Title: Schizosaccharomyces pombe Transcription factor iws1 (iws1)

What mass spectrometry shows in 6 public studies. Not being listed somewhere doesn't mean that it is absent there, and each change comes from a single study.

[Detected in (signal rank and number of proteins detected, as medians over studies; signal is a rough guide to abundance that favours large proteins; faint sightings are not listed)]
cultured cells  rank 880 of 1800 (4 studies, 730 to 1400)

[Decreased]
phosphate-free medium for 24 h vs before starvation — Schizosaccharomyces pombe whole-cell lysates — 1.3×

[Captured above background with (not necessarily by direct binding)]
GFP-CENP-A (Cnp1) pull-down vs untagged control — anti-GFP pull-downs of MNase-solubilized chromatin from fission yeast cells — 4.7× (n=4)
Ino80-3HA pull-down vs untagged control — anti-HA pull-downs from fission yeast cells — quantified only in Ino80-HA bait (n=3)